Tpst1 (Protein-tyrosine sulfotransferase 1), Rattus norvegicus

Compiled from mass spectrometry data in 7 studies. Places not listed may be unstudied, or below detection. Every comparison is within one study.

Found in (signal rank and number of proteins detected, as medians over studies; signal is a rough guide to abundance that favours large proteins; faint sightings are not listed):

- liver [rank 3500 of 5900 (2 studies, 2900 to 4200)]
- neurointermediate lobe of pituitary [rank 4300 of 7400 (2 studies, 3900 to 4700)]
- INS-1E cells [rank 6800 of 10000 (1 study)]

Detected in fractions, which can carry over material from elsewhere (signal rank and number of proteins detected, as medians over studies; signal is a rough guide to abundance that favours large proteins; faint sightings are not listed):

- L6 myoblasts, membranes [rank 1300 of 6200 (1 study)]

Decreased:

- 3 days of differentiation vs undifferentiated myoblasts [membrane-enriched fraction of rat L6 myoblast cell line differentiated into myotubes]: 1.7-fold (n=3)
- 7-day myotubes vs undifferentiated myoblasts [membrane-enriched fraction of rat L6 myoblast cell line differentiated into myotubes]: 2-fold (n=3)
- ZSF1 obese HFpEF vs WKY control [liver of rats]: 1.8-fold (n=5)